== BOLA-DRA, Major histocompatibility complex, class II, DR alpha, Bos taurus ==

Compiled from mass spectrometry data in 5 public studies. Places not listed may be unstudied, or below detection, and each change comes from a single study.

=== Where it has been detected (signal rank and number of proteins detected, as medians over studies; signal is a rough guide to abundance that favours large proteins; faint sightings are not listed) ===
testis | rank 660 of 4400 (1 study)
arcuate nucleus | rank 2600 of 4300 (1 study)
anterior pituitary | rank 2500 of 3800 (1 study)
kidney | rank 3100 of 5200 (1 study)

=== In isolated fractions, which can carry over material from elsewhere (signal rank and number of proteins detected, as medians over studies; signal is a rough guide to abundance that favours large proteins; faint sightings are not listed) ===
BL20 cells, extracellular vesicles (Bos taurus with Theileria annulata) | rank 120 of 810 (1 study)